Title: TBC1D5 (TBC1 domain family member 5), Chlorocebus sabaeus

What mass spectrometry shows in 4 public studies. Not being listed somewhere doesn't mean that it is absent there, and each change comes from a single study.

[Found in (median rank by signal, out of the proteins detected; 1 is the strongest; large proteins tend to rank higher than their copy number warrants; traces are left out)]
* Vero E6 cells (Chlorocebus sabaeus with Severe acute respiratory syndrome coronavirus 2): rank 2000 of 4400 (3 studies, 1800 to 2600)
* Vero E6 cells: rank 2300 of 5100 (2 studies, 1900 to 2700)
* COS-7 cells: rank 4700 of 7900 (1 study)